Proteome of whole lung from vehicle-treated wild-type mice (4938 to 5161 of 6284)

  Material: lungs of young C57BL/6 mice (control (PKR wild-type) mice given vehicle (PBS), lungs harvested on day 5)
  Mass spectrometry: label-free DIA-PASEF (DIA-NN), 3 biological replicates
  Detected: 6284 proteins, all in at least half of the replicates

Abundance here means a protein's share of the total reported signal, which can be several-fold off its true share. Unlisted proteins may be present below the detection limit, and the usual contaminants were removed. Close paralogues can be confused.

4938. Trappc10 Trafficking protein particle complex subunit 10 [Q3TLI0] — 19 ppm, detected in 2 of 3
4939. Olfm4 Olfactomedin-4 [Q3UZZ4] — 19 ppm
4940. Gcat 2-amino-3-ketobutyrate coenzyme A ligase, mitochondrial [O88986] — 19 ppm
4941. Cwf19l1 CWF19-like protein 1 [Q8CI33] — 19 ppm
4942. Trafd1 TRAF-type zinc finger domain-containing protein 1 [Q3UDK1] — 19 ppm
4943. Avl9 Late secretory pathway protein AVL9 homolog [Q80U56] — 19 ppm
4944. Ldlr Low-density lipoprotein receptor [P35951] — 19 ppm
4945. Atf7 Cyclic AMP-dependent transcription factor ATF-7 [Q8R0S1] — 19 ppm
4946. Spin1 Spindlin-1 [Q61142] — 19 ppm
4947. Dut Deoxyuridine 5'-triphosphate nucleotidohydrolase [Q9CQ43] — 19 ppm
4948. Gtf2h4 General transcription factor IIH subunit 4 [O70422] — 19 ppm
4949. Zzef1 Zinc finger ZZ-type and EF-hand domain-containing protein 1 [Q5SSH7] — 19 ppm
4950. Mblac1 Metallo-beta-lactamase domain-containing protein 1 [Q8BWY4] — 19 ppm
4951. Serpina10 Protein Z-dependent protease inhibitor [Q8R121] — 19 ppm
4952. Fig4 Polyphosphoinositide phosphatase [Q91WF7] — 19 ppm
4953. Mecom Histone-lysine N-methyltransferase MECOM [P14404] — 19 ppm
4954. Lss Lanosterol synthase [Q8BLN5] — 19 ppm
4955. Wdfy3 WD repeat and FYVE domain-containing protein 3 [Q6VNB8] — 19 ppm
4956. Pstpip1 Proline-serine-threonine phosphatase-interacting protein 1 [P97814] — 19 ppm
4957. Nr2c2 Nuclear receptor subfamily 2 group C member 2 [P49117] — 19 ppm
4958. Rngtt mRNA-capping enzyme [O55236] — 19 ppm
4959. Crybg3 Beta/gamma crystallin domain-containing protein 3 [Q80W49] — 19 ppm
4960. B3glct Beta-1,3-glucosyltransferase [Q8BHT6] — 19 ppm
4961. Emc7 Endoplasmic reticulum membrane protein complex subunit 7 [Q9EP72] — 19 ppm
4962. Atp6ap1 V-type proton ATPase subunit S1 [Q9R1Q9] — 19 ppm
4963. Ankhd1 Ankyrin repeat and KH domain containing 1 [E9PUR0] — 19 ppm
4964. Capsl Calcyphosin-like protein [Q6P8Y1] — 19 ppm
4965. Rrm1 Ribonucleoside-diphosphate reductase large subunit [P07742] — 19 ppm
4966. Gtf2e2 General transcription factor IIE subunit 2 [Q9D902] — 19 ppm
4967. Cnrip1 CB1 cannabinoid receptor-interacting protein 1 [Q5M8N0] — 19 ppm
4968. Rsph9 Radial spoke head protein 9 homolog [Q9D9V4] — 19 ppm
4969. Rbm15b Putative RNA-binding protein 15B [Q6PHZ5] — 19 ppm
4970. Ccdc50 Coiled-coil domain-containing protein 50 [Q810U5] — 19 ppm
4971. Mlip Muscular LMNA-interacting protein [Q5FW52] — 19 ppm
4972. Pcdh8 Protocadherin-8 [Q7TSK3] — 19 ppm, detected in 2 of 3
4973. Ero1b ERO1-like protein beta [Q8R2E9] — 19 ppm
4974. Tdrd3 Tudor domain-containing protein 3 [Q91W18] — 18 ppm
4975. Gpam Glycerol-3-phosphate acyltransferase 1, mitochondrial [Q61586] — 18 ppm
4976. Fkbp11 Peptidyl-prolyl cis-trans isomerase FKBP11 [Q9D1M7] — 18 ppm
4977. Srpk1 SRSF protein kinase 1 [O70551] — 18 ppm
4978. Lias Lipoyl synthase, mitochondrial [Q99M04] — 18 ppm
4979. Exoc6 Exocyst complex component 6 [Q8R313] — 18 ppm
4980. Rrad GTP-binding protein RAD [O88667] — 18 ppm
4981. Dnm1 Dynamin-1 [P39053] — 18 ppm
4982. Them6 Protein THEM6 [Q80ZW2] — 18 ppm
4983. Tjap1 Tight junction-associated protein 1 [Q9DCD5] — 18 ppm
4984. Fndc3b Fibronectin type III domain-containing protein 3B [Q6NWW9] — 18 ppm
4985. Tbx3 T-box transcription factor TBX3 [P70324] — 18 ppm
4986. Stx2 Syntaxin-2 [Q00262] — 18 ppm
4987. Mup17 Major urinary protein 17 [B5X0G2] — 18 ppm
4988. Snrpc U1 small nuclear ribonucleoprotein C [Q62241] — 18 ppm
4989. D3Ertd751e UPF0462 protein C4orf33 homolog [Q8BGN2] — 18 ppm
4990. Dnaaf9 Dynein axonemal assembly factor 9 [Q7TT23] — 18 ppm
4991. Pogz Pogo transposable element with ZNF domain [Q8BZH4] — 18 ppm
4992. Nasp Nuclear autoantigenic sperm protein [Q99MD9] — 18 ppm
4993. Ercc1 DNA excision repair protein ERCC-1 [P07903] — 18 ppm
4994. Itpka Inositol-trisphosphate 3-kinase A [Q8R071] — 18 ppm
4995. Atp2b4 Plasma membrane calcium-transporting ATPase 4 [Q6Q477] — 18 ppm
4996. Sh3tc1 SH3 domain and tetratricopeptide repeats 1 [G3X9F6] — 18 ppm
4997. Armh3 Armadillo-like helical domain-containing protein 3 [Q6PD19] — 18 ppm
4998. Kctd9 BTB/POZ domain-containing protein KCTD9 [Q80UN1] — 18 ppm
4999. Gba1 Lysosomal acid glucosylceramidase [P17439] — 18 ppm
5000. Emc3 ER membrane protein complex subunit 3 [Q99KI3] — 18 ppm
5001. Lgi3 Leucine-rich repeat LGI family member 3 [Q8K406] — 18 ppm
5002. Inpp4a Inositol polyphosphate-4-phosphatase type I A [Q9EPW0] — 18 ppm
5003. Dennd5b DENN domain-containing protein 5B [A2RSQ0] — 18 ppm
5004. Med15 Mediator of RNA polymerase II transcription subunit 15 [Q924H2] — 18 ppm
5005. Sorcs2 VPS10 domain-containing receptor SorCS2 [Q9EPR5] — 18 ppm
5006. Nol9 Polynucleotide 5'-hydroxyl-kinase NOL9 [Q3TZX8] — 18 ppm
5007. Samsn1 SAM domain-containing protein SAMSN-1 [P57725] — 18 ppm
5008. Adamtsl5 ADAMTS-like 5 [D3Z689] — 18 ppm
5009. Dmac2l ATP synthase subunit s, mitochondrial [Q9CRA7] — 18 ppm
5010. Mcur1 Mitochondrial calcium uniporter regulator 1 [Q9CXD6] — 18 ppm
5011. ODAD3 Outer dynein arm-docking complex subunit 3 [Q8BSN3] — 18 ppm
5012. Wdr36 WD repeat domain 36 [Q3TAQ9] — 18 ppm
5013. Ubap2 Ubiquitin-associated protein 2 [Q91VX2] — 18 ppm
5014. Rab24 Ras-related protein Rab-24 [P35290] — 18 ppm
5015. Thoc2 THO complex subunit 2 [B1AZI6] — 18 ppm
5016. Mob4 MOB-like protein phocein [Q6PEB6] — 18 ppm
5017. Map3k3 Mitogen-activated protein kinase kinase kinase 3 [Q61084] — 18 ppm
5018. Dhx35 RNA helicase [A2ACQ1] — 18 ppm
5019. Pusl1 tRNA pseudouridine synthase-like 1 [A2ADA5] — 18 ppm
5020. Dhrs7b Dehydrogenase/reductase SDR family member 7B [Q99J47] — 18 ppm
5021. Isoc2b Isochorismatase domain-containing protein 2B [Q9DCC7] — 18 ppm
5022. Stk11 Serine/threonine-protein kinase STK11 [Q9WTK7] — 18 ppm
5023. Upf2 Regulator of nonsense transcripts 2 [A2AT37] — 18 ppm
5024. Ercc4 DNA repair endonuclease XPF [Q9QZD4] — 18 ppm
5025. Spag7 Sperm-associated antigen 7 [Q7TNE3] — 18 ppm
5026. Limk2 LIM domain kinase 2 [O54785] — 18 ppm
5027. Ifi47 GTP-binding protein [Q61635] — 18 ppm
5028. Pikfyve 1-phosphatidylinositol 3-phosphate 5-kinase [Q9Z1T6] — 18 ppm
5029. Ddx41 Probable ATP-dependent RNA helicase DDX41 [Q91VN6] — 18 ppm
5030. Ift122 Intraflagellar transport protein 122 homolog [Q6NWV3] — 18 ppm
5031. Padi4 Protein-arginine deiminase type-4 [Q9Z183] — 18 ppm
5032. Arhgef28 Rho guanine nucleotide exchange factor 28 [P97433] — 18 ppm
5033. Camsap3 Calmodulin-regulated spectrin-associated protein 3 [Q80VC9] — 18 ppm
5034. Tgfbr3 Transforming growth factor beta receptor type 3 [O88393] — 18 ppm
5035. Optn Optineurin [Q8K3K8] — 18 ppm
5036. Arhgef38 Rho guanine nucleotide exchange factor 38 [Q80VK6] — 18 ppm
5037. Fyn Tyrosine-protein kinase Fyn [P39688] — 18 ppm
5038. Tekt1 Tektin-1 [Q9DAJ2] — 18 ppm
5039. Lbp Lipopolysaccharide-binding protein [Q61805] — 18 ppm
5040. Hpf1 Histone PARylation factor 1 [Q8CFE2] — 18 ppm
5041. Pcdh12 Protocadherin-12 [O55134] — 18 ppm
5042. Ogfod2 2-oxoglutarate and iron-dependent oxygenase domain-containing protein 2 [Q9CQ04] — 18 ppm, detected in 2 of 3
5043. Golm2 Protein GOLM2 [Q6P2L7] — 18 ppm
5044. Bnip3l BCL2/adenovirus E1B 19 kDa protein-interacting protein 3-like [Q9Z2F7] — 18 ppm
5045. Wdr24 GATOR2 complex protein WDR24 [Q8CFJ9] — 18 ppm
5046. Mrrf Ribosome-recycling factor, mitochondrial [Q9D6S7] — 18 ppm
5047. Rbl2 Retinoblastoma-like protein 2 [Q64700] — 18 ppm
5048. Kifbp KIF-binding protein [Q6ZPU9] — 18 ppm
5049. Hccs Holocytochrome c-type synthase [P53702] — 18 ppm
5050. Ppm1d Protein phosphatase 1D [Q9QZ67] — 18 ppm
5051. Prpf38a Pre-mRNA-splicing factor 38A [Q4FK66] — 18 ppm
5052. Ldhd Probable D-lactate dehydrogenase, mitochondrial [Q7TNG8] — 18 ppm
5053. Wdfy4 WD repeat- and FYVE domain-containing protein 4 [E9Q2M9] — 18 ppm
5054. Wwp2 NEDD4-like E3 ubiquitin-protein ligase WWP2 [Q9DBH0] — 18 ppm
5055. Surf4 Surfeit locus protein 4 [Q64310] — 18 ppm, detected in 2 of 3
5056. Tfcp2 Alpha-globin transcription factor CP2 [Q9ERA0] — 18 ppm
5057. Traf7 E3 ubiquitin-protein ligase TRAF7 [Q922B6] — 18 ppm
5058. Hif1an Hypoxia-inducible factor 1-alpha inhibitor [Q8BLR9] — 18 ppm
5059. Elapor1 Endosome/lysosome-associated apoptosis and autophagy regulator 1 [A2AFS3] — 18 ppm
5060. Ttc21a Tetratricopeptide repeat protein 21A [Q8C0S4] — 18 ppm
5061. Cog6 Conserved oligomeric Golgi complex subunit 6 [Q8R3I3] — 18 ppm
5062. H2-Q8 H-2 class I histocompatibility antigen, Q8 alpha chain [P14430] — 18 ppm, detected in 2 of 3
5063. Itih3 Inter-alpha-trypsin inhibitor heavy chain H3 [Q61704] — 18 ppm
5064. Bcl2l2 Bcl-2-like protein 2 [P70345] — 18 ppm
5065. Lztr1 Leucine-zipper-like transcriptional regulator 1 [Q9CQ33] — 18 ppm
5066. Olfml2a Olfactomedin-like protein 2A [Q8BHP7] — 18 ppm
5067. Ccnyl1 Cyclin-Y-like protein 1 [D3YUJ3] — 18 ppm
5068. Oscp1 Protein OSCP1 [Q8BHW2] — 18 ppm
5069. Rb1cc1 RB1-inducible coiled-coil protein 1 [Q9ESK9] — 18 ppm
5070. Hira Protein HIRA [Q61666] — 18 ppm
5071. Map3k2 Mitogen-activated protein kinase kinase kinase 2 [Q61083] — 18 ppm
5072. Ano6 Anoctamin-6 [Q6P9J9] — 18 ppm
5073. Cnot4 CCR4-NOT transcription complex subunit 4 [Q8BT14] — 17 ppm
5074. Itpr3 Inositol 1,4,5-trisphosphate-gated calcium channel ITPR3 [P70227] — 17 ppm
5075. Washc3 WASH complex subunit 3 [Q9CR27] — 17 ppm
5076. Scnn1b Epithelial sodium channel subunit beta [Q9WU38] — 17 ppm
5077. Exph5 Exophilin-5 [Q0VAV2] — 17 ppm
5078. Parp14 Protein mono-ADP-ribosyltransferase PARP14 [Q2EMV9] — 17 ppm
5079. Tle5 TLE family member 5 [P63002] — 17 ppm
5080. Exoc3l1 Exocyst complex component 3-like protein [Q8BI71] — 17 ppm
5081. Urgcp Up-regulator of cell proliferation [Q5NCI0] — 17 ppm
5082. Cd48 CD48 antigen [P18181] — 17 ppm
5083. Dchs1 Protocadherin-16 [E9PVD3] — 17 ppm
5084. Pik3cb Phosphatidylinositol 4,5-bisphosphate 3-kinase catalytic subunit beta isoform [Q8BTI9] — 17 ppm
5085. Padi2 Protein-arginine deiminase type-2 [Q08642] — 17 ppm
5086. Alg10b Dol-P-Glc:Glc(2)Man(9)GlcNAc(2)-PP-Dol alpha-1,2-glucosyltransferase [Q3UGP8] — 17 ppm
5087. Gfer FAD-linked sulfhydryl oxidase ALR [P56213] — 17 ppm
5088. Ctdspl2 CTD small phosphatase-like protein 2 [Q8BG15] — 17 ppm
5089. Smg6 Telomerase-binding protein EST1A [P61406] — 17 ppm
5090. Ppp1r13l RelA-associated inhibitor [Q5I1X5] — 17 ppm
5091. Surf1 Surfeit locus protein 1 [P09925] — 17 ppm
5092. Ahctf1 Protein ELYS [Q8CJF7] — 17 ppm
5093. Rnps1 RNA-binding protein with serine-rich domain 1 [Q99M28] — 17 ppm
5094. Alox5 Polyunsaturated fatty acid 5-lipoxygenase [P48999] — 17 ppm
5095. Smndc1 Survival of motor neuron-related-splicing factor 30 [Q8BGT7] — 17 ppm
5096. Tnc Tenascin [Q80YX1] — 17 ppm
5097. Tmtc3 Protein O-mannosyl-transferase TMTC3 [Q8BRH0] — 17 ppm
5098. Synpo2l Synaptopodin 2-like protein [Q8BWB1] — 17 ppm
5099. Nelfe Negative elongation factor E [P19426] — 17 ppm
5100. Scyl1 N-terminal kinase-like protein [Q9EQC5] — 17 ppm
5101. Aamdc Mth938 domain-containing protein [Q8R0P4] — 17 ppm
5102. Mrpl10 Large ribosomal subunit protein uL10m [Q3TBW2] — 17 ppm
5103. Sbf2 Myotubularin-related protein 13 [E9PXF8] — 17 ppm
5104. Nrbp2 Nuclear receptor-binding protein 2 [Q91V36] — 17 ppm
5105. Tgfbr2 TGF-beta receptor type-2 [Q62312] — 17 ppm
5106. Osbpl7 Oxysterol-binding protein [A2A716] — 17 ppm, detected in 2 of 3
5107. Arsa Arylsulfatase A [P50428] — 17 ppm
5108. Ccser2 Serine-rich coiled-coil domain-containing protein 2 [Q3UHI0] — 17 ppm
5109. Trim33 E3 ubiquitin-protein ligase TRIM33 [Q99PP7] — 17 ppm
5110. Prr14 Proline-rich protein 14 [Q7TPN9] — 17 ppm
5111. Ggct Gamma-glutamylcyclotransferase [Q9D7X8] — 17 ppm
5112. Rtf1 RNA polymerase-associated protein RTF1 homolog [A2AQ19] — 17 ppm
5113. Smpdl3b Acid sphingomyelinase-like phosphodiesterase 3b [P58242] — 17 ppm
5114. Fbxo28 F-box only protein 28 [Q8BIG4] — 17 ppm
5115. Nelfa Negative elongation factor A [Q8BG30] — 17 ppm
5116. Homer1 Homer protein homolog 1 [Q9Z2Y3] — 17 ppm
5117. Mrtfb Myocardin-related transcription factor B [P59759] — 17 ppm
5118. Mapk8ip3 C-Jun-amino-terminal kinase-interacting protein 3 [Q9ESN9] — 17 ppm
5119. Sirt1 NAD-dependent protein deacetylase sirtuin-1 [Q923E4] — 17 ppm
5120. Pafah2 Platelet-activating factor acetylhydrolase 2, cytoplasmic [Q8VDG7] — 17 ppm
5121. Rpa2 Replication protein A 32 kDa subunit [Q62193] — 17 ppm
5122. Taf6l TAF6-like RNA polymerase II p300/CBP-associated factor-associated factor 65 kDa subunit 6L [Q8R2K4] — 17 ppm
5123. Nfatc3 Nuclear factor of activated T-cells, cytoplasmic 3 [P97305] — 17 ppm
5124. Psmg4 Proteasome assembly chaperone 4 [P0C7N9] — 17 ppm
5125. Lactb Serine beta-lactamase-like protein LACTB, mitochondrial [Q9EP89] — 17 ppm
5126. Irak4 Interleukin-1 receptor-associated kinase 4 [Q8R4K2] — 17 ppm
5127. Nat10 RNA cytidine acetyltransferase [Q8K224] — 17 ppm
5128. Vps26c Vacuolar protein sorting-associated protein 26C [O35075] — 17 ppm
5129. Nudt8 Mitochondrial coenzyme A diphosphatase NUDT8 [Q9CR24] — 17 ppm
5130. Irf5 Interferon regulatory factor 5 [P56477] — 17 ppm
5131. Dcdc2b Doublecortin domain containing 2b [J3KML0] — 17 ppm
5132. Mef2a Myocyte-specific enhancer factor 2A [Q60929] — 17 ppm
5133. Tsc1 Hamartin [Q9EP53] — 17 ppm
5134. Dnali1 Axonemal dynein light intermediate polypeptide 1 [Q8BVN8] — 17 ppm
5135. Dsg2 Desmoglein-2 [O55111] — 17 ppm
5136. Xpnpep3 Xaa-Pro aminopeptidase 3 [B7ZMP1] — 17 ppm
5137. Mvd Diphosphomevalonate decarboxylase [Q99JF5] — 17 ppm
5138. Osbpl5 Oxysterol-binding protein-related protein 5 [Q9ER64] — 17 ppm
5139. Nelfcd Negative elongation factor D [Q922L6] — 17 ppm
5140. Spg11 Spatacsin [Q3UHA3] — 17 ppm
5141. Zmpste24 CAAX prenyl protease 1 homolog [Q80W54] — 17 ppm
5142. Snx14 Sorting nexin-14 [Q8BHY8] — 17 ppm
5143. Cracdl Capping protein inhibiting regulator of actin like [E9Q3M9] — 17 ppm
5144. Mtss2 Protein MTSS 2 [Q6P9S0] — 17 ppm
5145. Mboat7 Membrane-bound acylglycerophosphatidylinositol O-acyltransferase MBOAT7 [Q8CHK3] — 17 ppm
5146. Mff Mitochondrial fission factor [Q6PCP5] — 17 ppm
5147. Brd3 Bromodomain-containing protein 3 [Q8K2F0] — 17 ppm
5148. Lpgat1 Acyl-CoA:lysophosphatidylglycerol acyltransferase 1 [Q91YX5] — 17 ppm
5149. Siglec1 Sialoadhesin [Q62230] — 17 ppm
5150. Fibp Acidic fibroblast growth factor intracellular-binding protein [Q9JI19] — 17 ppm
5151. Tyk2 Non-receptor tyrosine-protein kinase TYK2 [Q9R117] — 17 ppm
5152. Gbp10 Guanylate-binding protein 10 [Q000W5] — 17 ppm, detected in 2 of 3
5153. Nr2c2ap Nuclear receptor 2C2-associated protein [Q3TV70] — 17 ppm
5154. Ptprk Receptor-type tyrosine-protein phosphatase kappa [P35822] — 17 ppm
5155. Abca7 ATP-binding cassette sub-family A member 7 [Q91V24] — 17 ppm
5156. Slc44a4 Choline transporter-like protein 4 [Q91VA1] — 17 ppm
5157. Arl6 ADP-ribosylation factor-like protein 6 [O88848] — 17 ppm
5158. Zfyve1 Zinc finger FYVE domain-containing protein 1 [Q810J8] — 17 ppm
5159. Zmym4 Zinc finger MYM-type protein 4 [A2A791] — 17 ppm
5160. Ugt1a7 UDP-glucuronosyltransferase 1A7 [Q6ZQM8] — 17 ppm
5161. Sema4a Semaphorin-4A [Q62178] — 17 ppm, detected in 2 of 3